**eIF4EHP (Eukaryotic translation initiation factor 4E homologous protein, isoform B), Drosophila melanogaster**

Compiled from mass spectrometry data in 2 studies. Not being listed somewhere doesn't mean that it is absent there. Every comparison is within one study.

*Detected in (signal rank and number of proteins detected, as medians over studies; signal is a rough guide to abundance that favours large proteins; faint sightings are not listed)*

- larva	no. 3400 of 5000 (1 study)
- prepupa	no. 4300 of 6900 (1 study)

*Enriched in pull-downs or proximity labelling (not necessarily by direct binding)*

- Golgi Mgat2-TurboID vs lacZ without TurboID, in NeutrAvidin pull-downs of biotinylated proteins from fat body of non-ablated Drosophila melanogaster larvae, sampled at the 0 h time point: quantified only in Golgi Mgat2-TurboID (n=3)
- cytosolic V5-TurboID vs lacZ without TurboID, in NeutrAvidin pull-downs of biotinylated proteins from fat body of non-ablated Drosophila melanogaster larvae, sampled at the 0 h time point: quantified only in cytosolic V5-TurboID (n=3)